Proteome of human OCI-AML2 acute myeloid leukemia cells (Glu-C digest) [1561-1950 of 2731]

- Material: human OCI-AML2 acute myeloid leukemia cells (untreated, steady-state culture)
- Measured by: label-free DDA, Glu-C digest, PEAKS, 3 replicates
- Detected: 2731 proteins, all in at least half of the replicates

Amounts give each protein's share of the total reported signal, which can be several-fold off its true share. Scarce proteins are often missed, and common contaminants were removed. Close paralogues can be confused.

Gene	Protein	Abundance (ppm)	Seen in
LYN	Tyrosine-protein kinase Lyn	43	2/3
GOLIM4	Golgi integral membrane protein 4	43	3/3
PHAX	Phosphorylated adapter RNA export protein	43	3/3
ATAD2	ATPase family AAA domain-containing protein 2	43	3/3
CHMP2A	Charged multivesicular body protein 2a	43	2/3
ARFGEF2	Brefeldin A-inhibited guanine nucleotide-exchange protein 2	43	3/3
NDUFS6	NADH dehydrogenase [ubiquinone] iron-sulfur protein 6, mitochondrial	43	3/3
MAPK1	Mitogen-activated protein kinase 1	43	2/3
PNO1	RNA-binding protein PNO1	43	2/3
POLD1	DNA polymerase delta catalytic subunit	42	2/3
MRRF	Ribosome-recycling factor, mitochondrial	42	2/3
MYCBP	c-Myc-binding protein	42	2/3
SURF6	Surfeit locus protein 6	42	2/3
SFXN1	Sideroflexin-1	42	2/3
TMF1	TATA element modulatory factor	42	3/3
PAPOLA	Poly(A) polymerase alpha	42	3/3
PROSER2	Proline and serine-rich protein 2	42	2/3
CCDC50	Coiled-coil domain-containing protein 50	42	3/3
CD69	Early activation antigen CD69	42	3/3
PSMD8	26S proteasome non-ATPase regulatory subunit 8	42	2/3
MAP1S	Microtubule-associated protein 1S	42	3/3
CDK12	Cyclin-dependent kinase 12	42	3/3
TYROBP	TYRO protein tyrosine kinase-binding protein	42	2/3
PURA	Transcriptional activator protein Pur-alpha	42	3/3
TACO1	Translational activator of cytochrome c oxidase 1	42	2/3
ARPC5L	Actin-related protein 2/3 complex subunit 5-like protein	42	2/3
SRP72	Signal recognition particle subunit SRP72	41	3/3
TBCC	Tubulin-specific chaperone C	41	2/3
TUBGCP2	Gamma-tubulin complex component 2	41	2/3
RRP8	Ribosomal RNA-processing protein 8	41	2/3
PQBP1	Polyglutamine-binding protein 1	41	2/3
NUMA1	Nuclear mitotic apparatus protein 1	41	2/3
LSM14A	Protein LSM14 homolog A	41	3/3
USP11	Ubiquitin carboxyl-terminal hydrolase 11	41	3/3
SNRPE	Small nuclear ribonucleoprotein E	41	2/3
NCOR2	Nuclear receptor corepressor 2	41	3/3
RTF2	Replication termination factor 2	41	2/3
ZPR1	Zinc finger protein ZPR1	41	2/3
TACC3	Transforming acidic coiled-coil-containing protein 3	41	3/3
DYNLL1	Dynein light chain 1, cytoplasmic	41	2/3
RASA2	Ras GTPase-activating protein 2	41	3/3
NDUFB10	NADH dehydrogenase [ubiquinone] 1 beta subcomplex subunit 10	41	2/3
WDR43	WD repeat-containing protein 43	41	2/3
NOC3L	Nucleolar complex protein 3 homolog	41	3/3
PBXIP1	Pre-B-cell leukemia transcription factor-interacting protein 1	41	3/3
ARHGAP25	Rho GTPase-activating protein 25	41	3/3
PURB	Transcriptional regulator protein Pur-beta	41	3/3
PITPNA	Phosphatidylinositol transfer protein alpha isoform	41	3/3
GSDMD	Gasdermin-D	40	2/3
GIT1	ARF GTPase-activating protein GIT1	40	3/3
GPKOW	G-patch domain and KOW motifs-containing protein	40	2/3
ACBD6	Acyl-CoA-binding domain-containing protein 6	40	3/3
SRGAP2	SLIT-ROBO Rho GTPase-activating protein 2	40	2/3
EXOC1	Exocyst complex component 1	40	3/3
MCM3AP	Germinal-center associated nuclear protein	40	3/3
VARS2	Valine--tRNA ligase, mitochondrial	39	3/3
MAP7D3	MAP7 domain-containing protein 3	39	3/3
TOPBP1	DNA topoisomerase 2-binding protein 1	39	3/3
MBD2	Methyl-CpG-binding domain protein 2	39	3/3
LRSAM1	E3 ubiquitin-protein ligase LRSAM1	39	2/3
DMAP1	DNA methyltransferase 1-associated protein 1	39	2/3
CORO7	Coronin-7	39	2/3
ANAPC5	Anaphase-promoting complex subunit 5	39	3/3
KIFBP	KIF-binding protein	39	2/3
MRPL1	Large ribosomal subunit protein uL1m	39	3/3
LLPH	Protein LLP homolog	39	2/3
IDH2	Isocitrate dehydrogenase [NADP], mitochondrial	39	2/3
NOC2L	Nucleolar complex protein 2 homolog	39	2/3
STAU1	Double-stranded RNA-binding protein Staufen homolog 1	39	2/3
FXR1	RNA-binding protein FXR1	39	2/3
ARHGAP30	Rho GTPase-activating protein 30	39	3/3
TRMT5	tRNA (guanine(37)-N(1))-methyltransferase	39	3/3
SEC62	Translocation protein SEC62	39	2/3
NIPSNAP2	Protein NipSnap homolog 2	39	3/3
ARID1A	AT-rich interactive domain-containing protein 1A	39	2/3
DAP3	Small ribosomal subunit protein mS29	39	2/3
PAK1IP1	p21-activated protein kinase-interacting protein 1	39	3/3
ALDH16A1	Aldehyde dehydrogenase family 16 member A1	39	2/3
NDUFS2	NADH dehydrogenase [ubiquinone] iron-sulfur protein 2, mitochondrial	39	2/3
BMS1	Ribosome biogenesis protein BMS1 homolog	39	2/3
PSMB3	Proteasome subunit beta type-3	39	2/3
BNIP1	Vesicle transport protein SEC20	39	2/3
TEX264	Testis-expressed protein 264	38	2/3
RASAL3	RAS protein activator like-3	38	3/3
LARS2	Leucine--tRNA ligase, mitochondrial	38	2/3
CEBPZ	CCAAT/enhancer-binding protein zeta	38	3/3
TRMT1	tRNA (guanine(26)-N(2))-dimethyltransferase	38	3/3
RAB35	Ras-related protein Rab-35	38	3/3
TYMP	Thymidine phosphorylase	38	3/3
DENND3	DENN domain-containing protein 3	38	2/3
SBDS	Ribosome maturation protein SBDS	38	2/3
MRPL19	Large ribosomal subunit protein bL19m	38	3/3
GMDS	GDP-mannose 4,6 dehydratase	38	3/3
LIN7C	Protein lin-7 homolog C	38	3/3
TNKS1BP1	182 kDa tankyrase-1-binding protein	38	3/3
DNTTIP1	Deoxynucleotidyltransferase terminal-interacting protein 1	38	3/3
MRPL49	Large ribosomal subunit protein mL49	37	2/3
CHCHD5	Coiled-coil-helix-coiled-coil-helix domain-containing protein 5	37	2/3
ELP1	Elongator complex protein 1	37	3/3
PLXNB2	Plexin-B2	37	3/3
ISOC1	Isochorismatase domain-containing protein 1	37	3/3
THUMPD3	tRNA (guanine(6)-N(2))-methyltransferase THUMP3	37	3/3
YKT6	Synaptobrevin homolog YKT6	37	2/3
SUPT6H	Transcription elongation factor SPT6	37	3/3
ABI1	Abl interactor 1	37	2/3
BOLA2	BolA-like protein 2	37	2/3
YLPM1	YLP motif-containing protein 1	37	3/3
BLOC1S1	Biogenesis of lysosome-related organelles complex 1 subunit 1	37	2/3
SON	Protein SON	37	2/3
TMED4	Transmembrane emp24 domain-containing protein 4	37	3/3
STAT5B	Signal transducer and activator of transcription 5B	37	2/3
SEPTIN11	Septin-11	37	3/3
FAM107B	Protein FAM107B	37	2/3
HIP1R	Huntingtin-interacting protein 1-related protein	37	3/3
LRRC47	Leucine-rich repeat-containing protein 47	37	3/3
EIF4G2	Eukaryotic translation initiation factor 4 gamma 2	37	2/3
RASSF5	Ras association domain-containing protein 5	37	2/3
HDDC3	Guanosine-3',5'-bis(diphosphate) 3'-pyrophosphohydrolase MESH1	37	3/3
FAF1	FAS-associated factor 1	37	3/3
ROCK1	Rho-associated protein kinase 1	37	3/3
PSMB10	Proteasome subunit beta type-10	36	2/3
SP3	Transcription factor Sp3	36	2/3
EXOSC9	Exosome complex component RRP45	36	2/3
ATAD1	Outer mitochondrial transmembrane helix translocase	36	2/3
DRG1	Developmentally-regulated GTP-binding protein 1	36	2/3
FAHD1	Oxaloacetate tautomerase FAHD1, mitochondrial	36	2/3
PTCD3	Small ribosomal subunit protein mS39	36	2/3
RNASEH2A	Ribonuclease H2 subunit A	36	2/3
COPS7B	COP9 signalosome complex subunit 7b	36	3/3
IWS1	Protein IWS1 homolog	36	3/3
MRC2	C-type mannose receptor 2	36	2/3
ABHD17B	Alpha/beta hydrolase domain-containing protein 17B	36	3/3
DOCK11	Dedicator of cytokinesis protein 11	36	3/3
TAF12	Transcription initiation factor TFIID subunit 12	36	2/3
MPHOSPH10	U3 small nucleolar ribonucleoprotein protein MPP10	36	2/3
FAM3C	Protein FAM3C	36	3/3
CWF19L2	CWF19-like protein 2	36	2/3
GM2A	Ganglioside GM2 activator	36	3/3
CCS	Copper chaperone for superoxide dismutase	35	2/3
RPS6KA1	Ribosomal protein S6 kinase alpha-1	35	3/3
MORF4L1	Mortality factor 4-like protein 1	35	2/3
EIF4G3	Eukaryotic translation initiation factor 4 gamma 3	35	3/3
EMD	Emerin	35	2/3
KNOP1	Lysine-rich nucleolar protein 1	35	2/3
SASH3	SAM and SH3 domain-containing protein 3	35	3/3
HNMT	Histamine N-methyltransferase	35	2/3
STX12	Syntaxin-12	35	2/3
CHLSN	Protein cholesin	35	2/3
SNAP29	Synaptosomal-associated protein 29	35	2/3
USP7	Ubiquitin carboxyl-terminal hydrolase 7	35	2/3
MED9	Mediator of RNA polymerase II transcription subunit 9	35	3/3
CDK1	Cyclin-dependent kinase 1	35	2/3
EXOSC7	Exosome complex component RRP42	35	3/3
TCF20	Transcription factor 20	35	2/3
GOPC	Golgi-associated PDZ and coiled-coil motif-containing protein	35	3/3
QRSL1	Glutamyl-tRNA(Gln) amidotransferase subunit A, mitochondrial	35	2/3
PIK3R4	Phosphoinositide 3-kinase regulatory subunit 4	35	3/3
ACAD9	Complex I assembly factor ACAD9, mitochondrial	35	3/3
CDK7	Cyclin-dependent kinase 7	35	2/3
ZNF326	DBIRD complex subunit ZNF326	34	3/3
DHRS7	Dehydrogenase/reductase SDR family member 7	34	2/3
STX8	Syntaxin-8	34	2/3
AHNAK	Neuroblast differentiation-associated protein AHNAK	34	3/3
ANXA1	Annexin A1	34	3/3
ACTR1A	Alpha-centractin	34	2/3
CDS2	Phosphatidate cytidylyltransferase 2	34	3/3
SOAT1	Sterol O-acyltransferase 1	34	2/3
CINP	Cyclin-dependent kinase 2-interacting protein	34	2/3
GID8	Glucose-induced degradation protein 8 homolog	34	2/3
HGS	Hepatocyte growth factor-regulated tyrosine kinase substrate	34	2/3
ARFGAP3	ADP-ribosylation factor GTPase-activating protein 3	34	3/3
PACC1	Proton-activated chloride channel	34	3/3
WAPL	Wings apart-like protein homolog	34	2/3
INSR	Insulin receptor	34	3/3
WDR11	WD repeat-containing protein 11	34	2/3
BCKDHA	2-oxoisovalerate dehydrogenase subunit alpha, mitochondrial	33	3/3
VAV1	Proto-oncogene vav	33	3/3
TXNRD2	Thioredoxin reductase 2, mitochondrial	33	2/3
PHF10	PHD finger protein 10	33	3/3
ARRB1	Beta-arrestin-1	33	3/3
RPS6KB1	Ribosomal protein S6 kinase beta-1	33	3/3
PPP1R14B	Protein phosphatase 1 regulatory subunit 14B	33	2/3
C19orf25	UPF0449 protein C19orf25	33	2/3
ARK2N	Protein ARK2N	33	3/3
CNTRL	Centriolin	33	2/3
CNOT9	CCR4-NOT transcription complex subunit 9	33	3/3
RRP9	U3 small nucleolar RNA-interacting protein 2	33	3/3
ADO	2-aminoethanethiol dioxygenase	33	3/3
EXOC8	Exocyst complex component 8	33	3/3
TMEM209	Transmembrane protein 209	33	2/3
POLA1	DNA polymerase alpha catalytic subunit	33	2/3
ZEB2	Zinc finger E-box-binding homeobox 2	33	3/3
RAB1A	Ras-related protein Rab-1A	32	2/3
NDUFAB1	Acyl carrier protein, mitochondrial	32	3/3
UBE2G1	Ubiquitin-conjugating enzyme E2 G1	32	2/3
SIN3A	Paired amphipathic helix protein Sin3a	32	3/3
TYMS	Thymidylate synthase	32	2/3
RBM34	RNA-binding protein 34	32	3/3
GOLGA4	Golgin subfamily A member 4	32	2/3
CEP97	Centrosomal protein of 97 kDa	32	2/3
CHUK	Inhibitor of nuclear factor kappa-B kinase subunit alpha	32	2/3
RFXAP	Regulatory factor X-associated protein	32	3/3
HLTF	Helicase-like transcription factor	32	3/3
MRPL44	Large ribosomal subunit protein mL44	32	2/3
PSME3IP1	PSME3-interacting protein	32	3/3
AKAP17A	A-kinase anchor protein 17A	32	2/3
CIAO2A	Cytosolic iron-sulfur assembly component 2A	32	2/3
PEX14	Peroxisomal membrane protein PEX14	32	2/3
NCOA5	Nuclear receptor coactivator 5	32	2/3
FAM114A2	Protein FAM114A2	32	2/3
NUMB	Protein numb homolog	32	3/3
RARS1	Arginine--tRNA ligase, cytoplasmic	32	2/3
TPX2	Targeting protein for Xklp2	32	3/3
CT45A5	Cancer/testis antigen family 45 member A5	32	2/3
CT45A3	Cancer/testis antigen family 45 member A3	32	2/3
CT45A1	Cancer/testis antigen family 45 member A1	32	2/3
CT45A6	Cancer/testis antigen family 45 member A6	32	2/3
CT45A7	Cancer/testis antigen family 45 member A7	32	2/3
GBF1	Golgi-specific brefeldin A-resistance guanine nucleotide exchange factor 1	32	3/3
ZZEF1	Zinc finger ZZ-type and EF-hand domain-containing protein 1	31	2/3
PGM1	Phosphoglucomutase-1	31	3/3
CARM1	Histone-arginine methyltransferase CARM1	31	3/3
PCF11	Pre-mRNA cleavage complex 2 protein Pcf11	31	3/3
MTOR	Serine/threonine-protein kinase mTOR	31	3/3
POGK	Pogo transposable element with KRAB domain	31	3/3
TMED8	Protein TMED8	31	2/3
PRKAB1	5'-AMP-activated protein kinase subunit beta-1	31	2/3
DDX39A	ATP-dependent RNA helicase DDX39A	31	2/3
PPP4R1	Serine/threonine-protein phosphatase 4 regulatory subunit 1	31	3/3
TBL2	Transducin beta-like protein 2	31	2/3
CHCHD2	Coiled-coil-helix-coiled-coil-helix domain-containing protein 2	31	2/3
NONO	Non-POU domain-containing octamer-binding protein	31	2/3
HOMER3	Homer protein homolog 3	31	3/3
PSMB2	Proteasome subunit beta type-2	31	2/3
NUP107	Nuclear pore complex protein Nup107	31	2/3
CEBPE	CCAAT/enhancer-binding protein epsilon	31	3/3
TSFM	Elongation factor Ts, mitochondrial	31	2/3
FHOD1	FH1/FH2 domain-containing protein 1	31	3/3
NCAPD2	Condensin complex subunit 1	30	2/3
GNL2	Nucleolar GTP-binding protein 2	30	2/3
SMARCD2	SWI/SNF-related matrix-associated actin-dependent regulator of chromatin subfamily D member 2	30	3/3
TRMT1L	tRNA (guanine(27)-N(2))-dimethyltransferase	30	2/3
NOLC1	Nucleolar and coiled-body phosphoprotein 1	30	2/3
IVD	Isovaleryl-CoA dehydrogenase, mitochondrial	30	2/3
UPF3B	Regulator of nonsense transcripts 3B	30	2/3
APOO	MICOS complex subunit MIC26	30	2/3
PRAM1	PML-RARA-regulated adapter molecule 1	30	3/3
RAB32	Ras-related protein Rab-32	30	2/3
NPM3	Nucleoplasmin-3	30	2/3
SDE2	Splicing regulator SDE2	30	2/3
ZC3H18	Zinc finger CCCH domain-containing protein 18	30	2/3
BAG5	BAG family molecular chaperone regulator 5	30	3/3
AMPD2	AMP deaminase 2	30	3/3
QDPR	Dihydropteridine reductase	30	2/3
CIAO3	Cytosolic iron-sulfur assembly component 3	30	3/3
RACGAP1	Rac GTPase-activating protein 1	30	3/3
PSTPIP2	Proline-serine-threonine phosphatase-interacting protein 2	30	2/3
ISY1	Pre-mRNA-splicing factor ISY1 homolog	30	3/3
CDK2	Cyclin-dependent kinase 2	30	2/3
HRC	Sarcoplasmic reticulum histidine-rich calcium-binding protein	30	2/3
PSTPIP1	Proline-serine-threonine phosphatase-interacting protein 1	29	3/3
LARP1	La-related protein 1	29	2/3
LRRFIP1	Leucine-rich repeat flightless-interacting protein 1	29	2/3
ZC3H13	Zinc finger CCCH domain-containing protein 13	29	2/3
MRPS27	Small ribosomal subunit protein mS27	29	2/3
ARL8B	ADP-ribosylation factor-like protein 8B	29	2/3
DUS3L	tRNA-dihydrouridine(47) synthase [NAD(P)(+)]-like	29	2/3
CPSF7	Cleavage and polyadenylation specificity factor subunit 7	29	2/3
ELMO1	Engulfment and cell motility protein 1	29	2/3
RABL6	Rab-like protein 6	29	2/3
SMC5	Structural maintenance of chromosomes protein 5	29	2/3
OARD1	ADP-ribose glycohydrolase OARD1	29	2/3
UNC45A	Protein unc-45 homolog A	29	3/3
DHX40	Probable ATP-dependent RNA helicase DHX40	29	2/3
PRPF31	U4/U6 small nuclear ribonucleoprotein Prp31	29	2/3
SHOC2	Leucine-rich repeat protein SHOC-2	29	3/3
SCARB1	Scavenger receptor class B member 1	29	2/3
CES3	Carboxylesterase 3	29	2/3
C9orf78	Splicing factor C9orf78	29	2/3
PEX5	Peroxisomal targeting signal 1 receptor	28	3/3
AAAS	Aladin	28	2/3
TUBA4A	Tubulin alpha-4A chain	28	2/3
IFT27	Intraflagellar transport protein 27 homolog	28	3/3
HECTD1	E3 ubiquitin-protein ligase HECTD1	28	3/3
CHMP6	Charged multivesicular body protein 6	28	2/3
FBXO7	F-box only protein 7	28	2/3
HTT	Huntingtin	28	2/3
DUSP12	Dual specificity protein phosphatase 12	28	2/3
ADISSP	Adipose-secreted signaling protein	28	2/3
PRIM2	DNA primase large subunit	28	3/3
NFYA	Nuclear transcription factor Y subunit alpha	28	2/3
ARRB2	Beta-arrestin-2	28	3/3
ZNF598	E3 ubiquitin-protein ligase ZNF598	28	2/3
P3H1	Prolyl 3-hydroxylase 1	28	2/3
ATP6V1A	V-type proton ATPase catalytic subunit A	28	2/3
DYSF	Dysferlin	28	2/3
ZNF318	Zinc finger protein 318	28	3/3
WASHC5	WASH complex subunit 5	28	2/3
MRM1	rRNA methyltransferase 1, mitochondrial	28	2/3
DNAJC13	DnaJ homolog subfamily C member 13	28	2/3
ALDH4A1	Delta-1-pyrroline-5-carboxylate dehydrogenase, mitochondrial	28	2/3
SRM	Spermidine synthase	27	2/3
UTRN	Utrophin	27	3/3
PDIA5	Protein disulfide-isomerase A5	27	3/3
SMAP1	Stromal membrane-associated protein 1	27	2/3
BLOC1S2	Biogenesis of lysosome-related organelles complex 1 subunit 2	27	2/3
LSM5	U6 snRNA-associated Sm-like protein LSm5	27	2/3
CUTC	Copper homeostasis protein cutC homolog	27	3/3
XPOT	Exportin-T	27	2/3
CXXC1	CXXC-type zinc finger protein 1	27	3/3
EIF4ENIF1	Eukaryotic translation initiation factor 4E transporter	27	2/3
CPSF1	Cleavage and polyadenylation specificity factor subunit 1	27	2/3
NIPA2	Magnesium transporter NIPA2	27	2/3
SUGP1	SURP and G-patch domain-containing protein 1	27	2/3
ATOX1	Copper transport protein ATOX1	27	3/3
PRKAR2B	cAMP-dependent protein kinase type II-beta regulatory subunit	27	3/3
RHOC	Rho-related GTP-binding protein RhoC	27	2/3
GLE1	mRNA export factor GLE1	27	3/3
UBE2N	Ubiquitin-conjugating enzyme E2 N	27	3/3
STUB1	E3 ubiquitin-protein ligase CHIP	27	2/3
NUBP1	Cytosolic Fe-S cluster assembly factor NUBP1	26	3/3
SEPHS2	Selenide, water dikinase 2	26	2/3
RCN1	Reticulocalbin-1	26	2/3
TUT1	Speckle targeted PIP5K1A-regulated poly(A) polymerase	26	2/3
ZNF148	Zinc finger protein 148	26	3/3
NOP16	Nucleolar protein 16	26	3/3
RBBP6	E3 ubiquitin-protein ligase RBBP6	26	2/3
UBQLN4	Ubiquilin-4	26	2/3
KIF4A	Chromosome-associated kinesin KIF4A	26	3/3
FRYL	Protein furry homolog-like	26	2/3
MAF1	Repressor of RNA polymerase III transcription MAF1 homolog	26	2/3
PTDSS1	Phosphatidylserine synthase 1	26	2/3
PRPF6	Pre-mRNA-processing factor 6	26	2/3
ASCC2	Activating signal cointegrator 1 complex subunit 2	26	3/3
NDUFV1	NADH dehydrogenase [ubiquinone] flavoprotein 1, mitochondrial	26	2/3
SSR4	Translocon-associated protein subunit delta	26	2/3
GFER	FAD-linked sulfhydryl oxidase ALR	25	2/3
GAK	Cyclin-G-associated kinase	25	2/3
ORM1	Alpha-1-acid glycoprotein 1	25	2/3
SUPV3L1	ATP-dependent RNA helicase SUPV3L1, mitochondrial	25	2/3
DCAF13	DDB1- and CUL4-associated factor 13	25	2/3
STAT1	Signal transducer and activator of transcription 1-alpha/beta	25	2/3
ZNHIT6	Box C/D snoRNA protein 1	25	3/3
SKIC3	Superkiller complex protein 3	25	3/3
PGP	Glycerol-3-phosphate phosphatase	25	2/3
EHBP1L1	EH domain-binding protein 1-like protein 1	25	3/3
CD33	Myeloid cell surface antigen CD33	25	3/3
MAP2K3	Dual specificity mitogen-activated protein kinase kinase 3	25	2/3
PYGB	Glycogen phosphorylase, brain form	25	2/3
UBA7	Ubiquitin-like modifier-activating enzyme 7	25	2/3
PPP4R3B	Serine/threonine-protein phosphatase 4 regulatory subunit 3B	25	2/3
CLCN7	H(+)/Cl(-) exchange transporter 7	25	2/3
NT5DC1	5'-nucleotidase domain-containing protein 1	25	2/3
HGH1	Protein HGH1 homolog	25	3/3
ZNHIT2	Zinc finger HIT domain-containing protein 2	25	2/3
EXOSC8	Exosome complex component RRP43	25	2/3
CEP85	Centrosomal protein of 85 kDa	25	3/3
PUM1	Pumilio homolog 1	25	3/3
RBM42	RNA-binding protein 42	25	2/3
PMM2	Phosphomannomutase 2	25	2/3
ERBIN	Erbin	25	3/3
TRIM27	Zinc finger protein RFP	25	3/3
MAPK8	Mitogen-activated protein kinase 8	25	3/3
RTF1	RNA polymerase-associated protein RTF1 homolog	25	2/3
ALDH6A1	Methylmalonate-semialdehyde/malonate-semialdehyde dehydrogenase [acylating], mitochondrial	25	3/3
PDHX	Pyruvate dehydrogenase protein X component, mitochondrial	25	2/3
HMGCL	Hydroxymethylglutaryl-CoA lyase, mitochondrial	25	2/3
DCAF1	DDB1- and CUL4-associated factor 1	25	2/3
GAA	Lysosomal alpha-glucosidase	24	2/3
ASH2L	Set1/Ash2 histone methyltransferase complex subunit ASH2	24	3/3
HDHD2	Haloacid dehalogenase-like hydrolase domain-containing protein 2	24	2/3
GSTO1	Glutathione S-transferase omega-1	24	2/3
MSH2	DNA mismatch repair protein Msh2	24	2/3
DUSP3	Dual specificity protein phosphatase 3	24	2/3
INPPL1	Phosphatidylinositol 3,4,5-trisphosphate 5-phosphatase 2	24	2/3
NUP160	Nuclear pore complex protein Nup160	24	2/3
FNBP4	Formin-binding protein 4	24	2/3
TRIP11	Thyroid receptor-interacting protein 11	24	2/3
GATAD2B	Transcriptional repressor p66-beta	24	3/3
POLDIP2	Polymerase delta-interacting protein 2	24	2/3
CD70	CD70 antigen	24	3/3
ORC2	Origin recognition complex subunit 2	24	2/3
ZMYM2	Zinc finger MYM-type protein 2	24	2/3
GCLC	Glutamate--cysteine ligase catalytic subunit	24	3/3
OAT	Ornithine aminotransferase, mitochondrial	24	2/3
RB1CC1	RB1-inducible coiled-coil protein 1	24	3/3
SELPLG	P-selectin glycoprotein ligand 1	24	2/3
RHOT2	Mitochondrial Rho GTPase 2	24	2/3
CNPY2	Protein canopy homolog 2	24	2/3
EZH2	Histone-lysine N-methyltransferase EZH2	24	3/3